Title: BTF3L4 (Transcription factor BTF3), Equus caballus

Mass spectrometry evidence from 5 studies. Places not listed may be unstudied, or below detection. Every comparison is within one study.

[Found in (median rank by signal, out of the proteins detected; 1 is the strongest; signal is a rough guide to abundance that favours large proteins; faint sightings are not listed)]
• endometrium — rank 880 of 2000 (1 study)
• articular cartilage — rank 1100 of 3000 (1 study)
• superficial digital flexor tendon — rank 1500 of 4600 (1 study)
• deep digital flexor tendon — rank 1400 of 3900 (1 study)
• right ventricle — rank 1600 of 4600 (1 study)
• left ventricle — rank 1700 of 4500 (1 study)
• left atrium — rank 1700 of 4500 (1 study)
• common digital extensor tendon — rank 1600 of 3800 (1 study)
• right atrium — rank 1900 of 4800 (1 study)
• myofibroblasts — rank 1700 of 3200 (1 study)